== sdh1 Probable succinate dehydrogenase [ubiquinone] flavoprotein subunit, mitochondrial, Schizosaccharomyces pombe ==

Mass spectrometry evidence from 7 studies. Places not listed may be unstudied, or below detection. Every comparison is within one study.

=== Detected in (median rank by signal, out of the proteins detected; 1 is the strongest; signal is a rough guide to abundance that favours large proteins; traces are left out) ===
cultured cells — rank 330 of 1800 (4 studies, 99 to 640)

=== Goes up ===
Schizosaccharomyces pombe whole-cell lysates; phosphate-free medium for 8 h vs before starvation: 1.8-fold
Schizosaccharomyces pombe whole-cell lysates; phosphate-free medium for 12 h vs before starvation: 2.1-fold
Schizosaccharomyces pombe whole-cell lysates; phosphate-free medium for 24 h vs before starvation: 2.9-fold
culture medium of Schizosaccharomyces pombe cells grown in defined synthetic medium for 12 h; phosphate starvation for 12 h vs phosphate-replete medium: 1.7-fold (n=3)

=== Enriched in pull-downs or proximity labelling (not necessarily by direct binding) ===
anti-GFP pull-downs from Schizosaccharomyces pombe cells; Epe1ΔN150-GFP pull-down vs untagged control: quantified only in Epe1ΔN150-GFP (n=3)